# Clostridioides difficile Nitrite and sulfite reductase subunit (CD630_17960)

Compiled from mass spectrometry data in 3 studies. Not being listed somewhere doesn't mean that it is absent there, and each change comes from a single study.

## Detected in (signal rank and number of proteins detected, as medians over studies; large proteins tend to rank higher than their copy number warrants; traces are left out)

- cultured cells (Clostridioides difficile with Agathobacter rectalis) | #140 of 1700 (1 study)
- cultured cells | #210 of 1700 (2 studies, 91 to 330)

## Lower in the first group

- spores of Clostridioides difficile 630 vs vegetative cells of Clostridioides difficile 630 grown in culture | spores vs vegetative cells | 7-fold (n=3)